Title: Protein content of quiescent primary mouse lung fibroblasts under standard culture conditions [1-372 of 7082]

Primary fibroblasts isolated from mouse lung were grown to confluence, so that they stopped dividing, and then kept for two weeks at 37 °C in medium of 350 mOsm/l. These cultures were the reference condition in a study of how cells keep the availability of free water in the cytoplasm stable when temperature or external osmotic strength changes.

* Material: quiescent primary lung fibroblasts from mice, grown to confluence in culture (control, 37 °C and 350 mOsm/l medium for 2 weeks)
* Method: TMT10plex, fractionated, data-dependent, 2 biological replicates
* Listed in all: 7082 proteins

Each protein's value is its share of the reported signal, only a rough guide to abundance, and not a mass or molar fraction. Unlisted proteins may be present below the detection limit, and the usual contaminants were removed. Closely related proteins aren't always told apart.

symbol,protein,abundance (%)
Fn1,Fibronectin,1.4
Hspa5,Endoplasmic reticulum chaperone BiP,1.2
Myh9,Myosin-9,1
Hsp90b1,Endoplasmin,0.77
Col12a1,Collagen alpha-1(XII) chain,0.75
Myh10,Myosin-10,0.55
Ahnak,AHNAK nucleoprotein,0.54
P4hb,Protein disulfide-isomerase,0.54
Gapdh,Glyceraldehyde-3-phosphate dehydrogenase,0.51
Thbs1,Thrombospondin-1,0.47
Hspg2,Basement membrane-specific heparan sulfate proteoglycan core protein,0.45
Dync1h1,Cytoplasmic dynein 1 heavy chain 1,0.44
Actb,"Actin, cytoplasmic 1",0.44
Eno1,Alpha-enolase,0.41
Pgk1,Phosphoglycerate kinase 1,0.4
Pdia4,Protein disulfide-isomerase A4,0.38
Flnb,Filamin-B,0.37
Pkm,Pyruvate kinase PKM,0.37
Calr,Calreticulin,0.36
Flna,Filamin-A,0.35
Vim,Vimentin,0.34
Pdia3,Protein disulfide-isomerase A3,0.32
Plec,Plectin,0.32
Serpinh1,Serpin H1,0.31
Hsp90ab1,Heat shock protein HSP 90-beta,0.29
Eef1a1,Elongation factor 1-alpha 1,0.29
Tln1,Talin-1,0.28
Eef2,Elongation factor 2,0.28
Sptan1,"Spectrin alpha chain, non-erythrocytic 1",0.28
Hspa8,Heat shock cognate 71 kDa protein,0.28
Gpi,Glucose-6-phosphate isomerase,0.26
Tpm1,"Tropomyosin 1, alpha",0.25
Hspd1,"60 kDa heat shock protein, mitochondrial",0.25
Actn4,Alpha-actinin-4,0.24
Atp5f1b,"ATP synthase F(1) complex catalytic subunit beta, mitochondrial",0.24
Fbln2,Fibulin-2,0.23
Cltc,Clathrin heavy chain 1,0.23
Lgals1,Galectin-1,0.22
Ero1a,ERO1-like protein alpha,0.22
Hyou1,Hypoxia up-regulated protein 1,0.21
Vcp,Transitional endoplasmic reticulum ATPase,0.21
Tuba1b,Tubulin alpha-1B chain,0.21
Ldha,L-lactate dehydrogenase A chain,0.21
Tubb4b,Tubulin beta-4B chain,0.21
Anxa1,Annexin A1,0.21
Iqgap1,Ras GTPase-activating-like protein IQGAP1,0.2
Vcl,Vinculin,0.2
Msn,Moesin,0.2
Hspa4,Heat shock 70 kDa protein 4,0.19
Col1a1,Collagen alpha-1(I) chain,0.19
Hspa9,"Stress-70 protein, mitochondrial",0.19
Myof,Myoferlin,0.19
Ppia,Peptidyl-prolyl cis-trans isomerase A,0.18
Sptbn1,"Spectrin beta chain, non-erythrocytic 1",0.18
Lamb1,Laminin subunit beta-1,0.17
Bgn,Biglycan,0.17
Anxa6,Annexin,0.17
Eprs1,Bifunctional glutamate/proline--tRNA ligase,0.17
Atp5f1a,"ATP synthase F(1) complex subunit alpha, mitochondrial",0.17
Fbn1,Fibrillin-1,0.17
Aldoa,Fructose-bisphosphate aldolase,0.17
Actn1,F-actin cross-linking protein,0.17
Lmna,Prelamin-A/C,0.17
Ywhae,14-3-3 protein epsilon,0.17
P4ha1,Prolyl 4-hydroxylase subunit alpha-1,0.17
Canx,Calnexin,0.17
Tagln,Transgelin,0.16
Aldh1a1,Aldehyde dehydrogenase 1A1,0.16
Lamc1,Laminin subunit gamma-1,0.16
Mdh2,"Malate dehydrogenase, mitochondrial",0.15
Anxa2,Annexin A2,0.15
Gdi2,Rab GDP dissociation inhibitor beta,0.15
Tagln2,Transgelin-2,0.15
Flnc,Filamin-C,0.15
Utrn,Utrophin,0.14
Pls3,Plastin-3,0.14
Calu,Calumenin,0.13
Tpm4,Tropomyosin alpha-4 chain,0.13
Prdx1,Peroxiredoxin-1,0.13
Psap,Prosaposin,0.13
Aldh1l2,Mitochondrial 10-formyltetrahydrofolate dehydrogenase,0.13
Pgam1,Phosphoglycerate mutase 1,0.13
Oat,"Ornithine aminotransferase, mitochondrial",0.13
Rrbp1,Ribosome-binding protein 1,0.13
Nid2,Nidogen-2,0.13
Got2,"Aspartate aminotransferase, mitochondrial",0.13
Hsp90aa1,Heat shock protein HSP 90-alpha,0.13
Tkt,Transketolase,0.13
Uggt1,UDP-glucose:glycoprotein glucosyltransferase 1,0.12
Uba1,Ubiquitin-like modifier-activating enzyme 1,0.12
Gcn1,Stalled ribosome sensor GCN1,0.12
Aldh2,"Aldehyde dehydrogenase, mitochondrial",0.12
Lama5,Laminin subunit alpha-5,0.12
Prdx6,Peroxiredoxin-6,0.12
Cfl1,Cofilin-1,0.12
Atp2a2,Sarcoplasmic/endoplasmic reticulum calcium ATPase 2,0.12
Mfge8,Lactadherin,0.12
Gsn,Gelsolin,0.12
Cct5,T-complex protein 1 subunit epsilon,0.12
Myl12a,"Myosin, light chain 12A, regulatory, non-sarcomeric",0.12
Aco2,"Aconitate hydratase, mitochondrial",0.12
Cct2,T-complex protein 1 subunit beta,0.11
Aars1,"Alanine--tRNA ligase, cytoplasmic",0.11
Gstp1/Gstp2,Glutathione S-transferase P 1,0.11
Hdlbp,Vigilin,0.11
Htra1,Serine protease HTRA1,0.11
Atp1a1,Sodium/potassium-transporting ATPase subunit alpha-1,0.11
Myl6,Myosin light polypeptide 6,0.11
Fscn1,Fascin,0.11
Tpi1,Triosephosphate isomerase,0.11
Syncrip,Heterogeneous nuclear ribonucleoprotein Q,0.11
Col1a2,Collagen alpha-2(I) chain,0.11
C3,Complement C3,0.11
Rars1,"Arginine--tRNA ligase, cytoplasmic",0.1
Macf1,"Microtubule-actin cross-linking factor 1, isoforms 1/2/3/4",0.1
Prdx5,"Peroxiredoxin-5, mitochondrial",0.1
Npepps,Puromycin-sensitive aminopeptidase,0.1
Tnc,Tenascin,0.1
Pdcd6ip,Programmed cell death 6-interacting protein,0.1
Lrp1,Prolow-density lipoprotein receptor-related protein 1,0.1
Ncl,Nucleolin,0.1
Hnrnpu,Heterogeneous nuclear ribonucleoprotein U,0.099
Lars1,"Leucine--tRNA ligase, cytoplasmic",0.099
Anxa5,Annexin A5,0.098
Ppib,Peptidyl-prolyl cis-trans isomerase B,0.098
Txn,Thioredoxin,0.097
Ezr,Ezrin,0.096
Ckap4,Cytoskeleton-associated protein 4,0.096
Uso1,General vesicular transport factor p115,0.096
Plod2,"Procollagen-lysine,2-oxoglutarate 5-dioxygenase 2",0.096
Nme2,Nucleoside diphosphate kinase B,0.096
Cct8,T-complex protein 1 subunit theta,0.095
Stip1,Stress-induced-phosphoprotein 1,0.095
Hnrnpa3,Heterogeneous nuclear ribonucleoprotein A3,0.093
Tars1,"Threonine--tRNA ligase 1, cytoplasmic",0.092
H2bc12/H2bc7/Hist1h2bp/…,Histone H2B type 1-K,0.092
Tpr,Nucleoprotein TPR,0.092
Anxa3,Annexin A3,0.092
Ywhaz,14-3-3 protein zeta/delta,0.092
Manf,Mesencephalic astrocyte-derived neurotrophic factor,0.091
Ktn1,Kinectin,0.091
Ctnna1,Catenin alpha-1,0.091
Cand1,Cullin-associated NEDD8-dissociated protein 1,0.09
Iars1,"Isoleucine--tRNA ligase, cytoplasmic",0.09
Txnrd1,"Thioredoxin reductase 1, cytoplasmic",0.089
Cald1,Caldesmon 1,0.089
Eef1b,Elongation factor 1-beta,0.089
Copb1,Coatomer subunit beta,0.089
Mprip,Myosin phosphatase Rho-interacting protein,0.089
Psmd2,26S proteasome non-ATPase regulatory subunit 2,0.089
Kif5b,Kinesin-1 heavy chain,0.088
Ranbp2,E3 SUMO-protein ligase RanBP2,0.088
Esd,S-formylglutathione hydrolase,0.088
Copa,Coatomer subunit alpha,0.088
Txndc5,Thioredoxin domain-containing protein 5,0.088
Pdia6,Protein disulfide-isomerase A6,0.087
Mvp,Major vault protein,0.087
Kpnb1,Importin subunit beta-1,0.086
Ehd1,EH domain-containing protein 1,0.086
Wdr1,WD repeat-containing protein 1,0.086
Por,NADPH--cytochrome P450 reductase,0.086
Myo1c,Unconventional myosin-Ic,0.086
Rpn1,Dolichyl-diphosphooligosaccharide--protein glycosyltransferase subunit 1,0.085
Pygb,"Glycogen phosphorylase, brain form",0.084
Idh2,"Isocitrate dehydrogenase [NADP], mitochondrial",0.084
Ddx1,ATP-dependent RNA helicase DDX1,0.084
Ddb1,DNA damage-binding protein 1,0.083
Ndrg1,Protein NDRG1,0.083
Tpp2,Tripeptidyl-peptidase 2,0.083
Sars1,"Serine--tRNA ligase, cytoplasmic",0.083
Cct4,T-complex protein 1 subunit delta,0.083
Fasn,Fatty acid synthase,0.083
Fkbp10,Peptidyl-prolyl cis-trans isomerase FKBP10,0.083
Arf1/Arf3,ADP-ribosylation factor 1,0.083
Gars1,Glycine--tRNA ligase,0.083
Atic,Bifunctional purine biosynthesis protein ATIC,0.082
Nucb1,Nucleobindin-1,0.082
Rack1,Small ribosomal subunit protein RACK1,0.082
Pfn1,Profilin-1,0.081
Eea1,Early endosome antigen 1,0.081
Eef1d,Elongation factor 1-delta,0.081
Cct7,T-complex protein 1 subunit eta,0.081
Hadha,"Trifunctional enzyme subunit alpha, mitochondrial",0.081
Cct3,T-complex protein 1 subunit gamma,0.081
Hsph1,Heat shock protein 105 kDa,0.081
Ddx3y,ATP-dependent RNA helicase DDX3Y,0.081
Golgb1,Golgin B1,0.08
Vcam1,Vascular cell adhesion protein 1,0.08
Glud1,"Glutamate dehydrogenase 1, mitochondrial",0.08
Hmgb1,High mobility group protein B1,0.079
Serpine1,Plasminogen activator inhibitor 1,0.079
Ganab,Neutral alpha-glucosidase AB,0.079
Hnrnpd,Heterogeneous nuclear ribonucleoprotein D0,0.079
Ddx5,Probable ATP-dependent RNA helicase DDX5,0.079
Syne2,Nesprin-2,0.079
Eif3a,Eukaryotic translation initiation factor 3 subunit A,0.078
Pgm1,Phosphoglucomutase-1,0.078
Ubr4,E3 ubiquitin-protein ligase UBR4,0.078
Rab1a,Ras-related protein Rab-1A,0.077
Snd1,Staphylococcal nuclease domain-containing protein 1,0.077
Itgav,Integrin alpha-V,0.077
Acat1,"Acetyl-CoA acetyltransferase, mitochondrial",0.077
Top2b,DNA topoisomerase 2-beta,0.076
Taldo1,Transaldolase,0.076
Pabpc1,Polyadenylate-binding protein 1,0.076
Psmd1,26S proteasome non-ATPase regulatory subunit 1,0.076
Phgdh,D-3-phosphoglycerate dehydrogenase,0.075
Snrnp200,U5 small nuclear ribonucleoprotein 200 kDa helicase,0.075
Hnrnpk,Heterogeneous nuclear ribonucleoprotein K,0.075
Dlat,"Dihydrolipoyllysine-residue acetyltransferase component of pyruvate dehydrogenase complex, mitochondrial",0.075
Ahcy,Adenosylhomocysteinase,0.075
Lmnb1,Lamin-B1,0.075
Nid1,Nidogen-1,0.075
Eif4a1,Eukaryotic initiation factor 4A-I,0.075
Rai14,Ankycorbin,0.074
Copg1,Coatomer subunit gamma-1,0.074
Tcp1,T-complex protein 1 subunit alpha,0.074
Ogdh,2-oxoglutarate dehydrogenase complex component E1,0.074
Vars1,Valine--tRNA ligase,0.074
Golga3,Golgin A3,0.074
Tgm2,Protein-glutamine gamma-glutamyltransferase 2,0.074
Eif2s2,Eukaryotic translation initiation factor 2 subunit 2,0.073
Lonp1,"Lon protease homolog, mitochondrial",0.073
Pck2,"Phosphoenolpyruvate carboxykinase [GTP], mitochondrial",0.073
Yars,Tyrosine--tRNA ligase,0.073
Col5a2,Collagen alpha-2(V) chain,0.073
Rcn3,Reticulocalbin-3,0.072
Rps3,Small ribosomal subunit protein uS3,0.072
Ctsd,Cathepsin D,0.072
Ncam1,Neural cell adhesion molecule 1,0.072
Hnrnpl,RRM domain-containing protein,0.071
Ap2b1,AP-2 complex subunit beta,0.071
Ppp2r1a,Serine/threonine-protein phosphatase 2A 65 kDa regulatory subunit A alpha isoform,0.07
Cct6a,T-complex protein 1 subunit zeta,0.07
Ckap5,Cytoskeleton-associated protein 5,0.07
Eef1g,Elongation factor 1-gamma,0.069
Vdac1,Non-selective voltage-gated ion channel VDAC1,0.069
Dst,Dystonin,0.069
Cyb5r3,NADH-cytochrome b5 reductase 3,0.069
Prpf8,Pre-mRNA-processing-splicing factor 8,0.069
Serpinb6b,NK13,0.068
Nars1,"Asparagine--tRNA ligase, cytoplasmic",0.068
Psmc3,26S proteasome regulatory subunit 6A,0.068
Tpm3,Tpm3 protein,0.068
Sh3gl1,Endophilin-A2,0.067
Rnh1,Ribonuclease inhibitor,0.067
Rpsa,Small ribosomal subunit protein uS2,0.066
Dars1,"Aspartate--tRNA ligase, cytoplasmic",0.066
C1qbp,"Complement component 1 Q subcomponent-binding protein, mitochondrial",0.066
Ywhag,14-3-3 protein gamma,0.065
Sec31a,Protein transport protein Sec31A,0.065
Fh,"Fumarate hydratase, mitochondrial",0.065
Eif4g1,Eukaryotic translation initiation factor 4 gamma 1,0.065
Mthfd1l,"Monofunctional C1-tetrahydrofolate synthase, mitochondrial",0.065
Cs,"Citrate synthase, mitochondrial",0.064
Copb2,Coatomer subunit beta',0.064
Ccn1,CCN family member 1,0.064
P4ha2,Prolyl 4-hydroxylase subunit alpha-2,0.063
Prep,Prolyl endopeptidase,0.063
Acaa2,"3-ketoacyl-CoA thiolase, mitochondrial",0.063
Hnrnpm,Heterogeneous nuclear ribonucleoprotein M,0.063
Fam114a1,Protein Noxp20,0.063
Rbp1,Retinol-binding protein 1,0.063
Psmc2,26S proteasome regulatory subunit 7,0.063
Immt,MICOS complex subunit MIC60,0.062
Tpt1,Translationally-controlled tumor protein,0.062
Nedd4,E3 ubiquitin-protein ligase NEDD4,0.062
G6pdx,Glucose-6-phosphate 1-dehydrogenase X,0.062
Ugt1a7,UDP-glucuronosyltransferase 1A7,0.062
Pa2g4,Proliferation-associated protein 2G4,0.062
Sdha,"Succinate dehydrogenase [ubiquinone] flavoprotein subunit, mitochondrial",0.061
Lrrc59,Leucine-rich repeat-containing protein 59,0.061
Sparc,SPARC,0.061
Parp1,Poly [ADP-ribose] polymerase 1,0.061
Psmc1,26S proteasome regulatory subunit 4,0.061
Aldh18a1,Delta-1-pyrroline-5-carboxylate synthase,0.06
Cd2ap,CD2-associated protein,0.06
Actg1,Gamma actin-like protein,0.06
Ptgis,Prostacyclin synthase,0.06
Cavin1,Caveolae-associated protein 1,0.06
Mylk,"Myosin light chain kinase, smooth muscle",0.06
Ugdh,UDP-glucose 6-dehydrogenase,0.06
Sfpq,"Splicing factor, proline- and glutamine-rich",0.059
Tpm2,Tpm2 protein,0.059
Ldhb,L-lactate dehydrogenase B chain,0.059
Sf3b1,Splicing factor 3B subunit 1,0.059
Pfkl,"ATP-dependent 6-phosphofructokinase, liver type",0.059
Capn2,Calpain-2 catalytic subunit,0.059
Eif3b,Eukaryotic translation initiation factor 3 subunit B,0.059
Idh1,Isocitrate dehydrogenase [NADP] cytoplasmic,0.058
Ola1,Obg-like ATPase 1,0.058
Aebp1,Adipocyte enhancer-binding protein 1,0.058
Arcn1,Coatomer subunit delta,0.058
Palld,Palladin,0.058
Me1,NADP-dependent malic enzyme,0.058
Srsf1,Serine/arginine-rich splicing factor 1,0.058
Asph,Aspartyl/asparaginyl beta-hydroxylase,0.058
Scp2,Sterol carrier protein 2,0.058
Gsto1,Glutathione S-transferase omega-1,0.057
Loxl2,Lysyl oxidase homolog 2,0.057
Clu,Clusterin,0.057
Des,Desmin,0.057
Myo1b,Unconventional myosin-Ib,0.057
Cars1,"Cysteine--tRNA ligase, cytoplasmic",0.057
Oxct1,"Succinyl-CoA:3-ketoacid coenzyme A transferase 1, mitochondrial",0.057
Usp5,Ubiquitin carboxyl-terminal hydrolase 5,0.057
Atp6v1a,V-type proton ATPase catalytic subunit A,0.057
Sec23a,Protein transport protein Sec23A,0.057
Psmd3,26S proteasome non-ATPase regulatory subunit 3,0.057
Ipo5,Importin-5,0.057
Gmps,GMP synthase [glutamine-hydrolyzing],0.057
Rps3a,Small ribosomal subunit protein eS1,0.057
Hk1,Hexokinase,0.057
Actr3,Actin-related protein 3,0.056
Ccn2,CCN family member 2,0.056
S100a11,Protein S100-A11,0.056
Cnn2,Calponin-2,0.056
C1s1,Complement C1s-1 subcomponent,0.056
Dpysl3,Dihydropyrimidinase-related protein 3,0.056
Rplp2,Large ribosomal subunit protein P2,0.056
Nampt,Nicotinamide phosphoribosyltransferase,0.056
Tinagl1,Tubulointerstitial nephritis antigen-like,0.056
Clip1,CAP-Gly domain-containing linker protein 1,0.056
Tln2,Talin-2,0.056
Glg1,Golgi apparatus protein 1,0.056
Clic4,Chloride intracellular channel protein 4,0.055
Park7,Parkinson disease protein 7 homolog,0.055
Psmd6,26S proteasome non-ATPase regulatory subunit 6,0.055
Rpl4,Large ribosomal subunit protein uL4,0.055
Tmed10,Transmembrane emp24 domain-containing protein 10,0.055
Hnrnpul2,Heterogeneous nuclear ribonucleoprotein U-like protein 2,0.055
Eif5,Eukaryotic translation initiation factor 5,0.055
Atp5pd,"ATP synthase peripheral stalk subunit d, mitochondrial",0.055
Kars1,Lysine--tRNA ligase,0.055
Glod4,Glyoxalase domain-containing protein 4,0.055
Pfkp,"ATP-dependent 6-phosphofructokinase, platelet type",0.054
Acly,ATP-citrate synthase,0.054
Septin11,Septin-11,0.054
Capzb,F-actin-capping protein subunit beta,0.054
Ahnak2,AHNAK nucleoprotein 2,0.054
Rcn2,Reticulocalbin-2,0.054
Pla2g4a,Cytosolic phospholipase A2,0.054
Eftud2,116 kDa U5 small nuclear ribonucleoprotein component,0.054
Ugp2,UTP--glucose-1-phosphate uridylyltransferase,0.053
Eif2s1,Eukaryotic translation initiation factor 2 subunit 1,0.053
Ap2a2,AP-2 complex subunit alpha-2,0.053
Map1b,Microtubule-associated protein 1B,0.053
Arhgdib,Rho GDP-dissociation inhibitor 2,0.053
Atp5po,"ATP synthase peripheral stalk subunit OSCP, mitochondrial",0.052
Vwa5a,von Willebrand factor A domain-containing protein 5A,0.052
Ide,Insulin-degrading enzyme,0.052
Fabp5,Fatty acid-binding protein 5,0.052
Slc25a3,Solute carrier family 25 member 3,0.052
Shmt2,"Serine hydroxymethyltransferase, mitochondrial",0.052
Septin2,Septin-2,0.052
Hspa1b,Heat shock 70 kDa protein 1B,0.052
Rab7a,Ras-related protein Rab-7a,0.052
Serpinb6,Serpin B6,0.052
Esyt1,Extended synaptotagmin-1,0.052
Psmc4,26S proteasome regulatory subunit 6B,0.052
Asns,Asparagine synthetase [glutamine-hydrolyzing],0.052
Cap1,Adenylyl cyclase-associated protein 1,0.052
Hnrnpf,Heterogeneous nuclear ribonucleoprotein F,0.052
Lman1,Protein ERGIC-53,0.052
Rtn4,Reticulon-4,0.051
Dstn,Destrin,0.051
Dctn1,Dynactin subunit 1,0.051
Xdh,Xanthine dehydrogenase/oxidase,0.051
Xpo1,Exportin-1,0.051
Ruvbl1,RuvB-like 1,0.051
St13,Hsc70-interacting protein,0.051
Serpinb9,Leukocyte elastase inhibitor,0.051

Secreted matrix proteins and their processing machinery sit near the top, including fibronectin, collagens XII and I, thrombospondin-1, perlecan (HSPG2) and fibulin-2, together with ER chaperones and folding enzymes such as BiP, endoplasmin, protein disulfide-isomerases and serpin H1. This is typical of fibroblasts that are actively making extracellular matrix. Non-muscle myosins, filamins, vimentin and glycolytic enzymes are also abundant.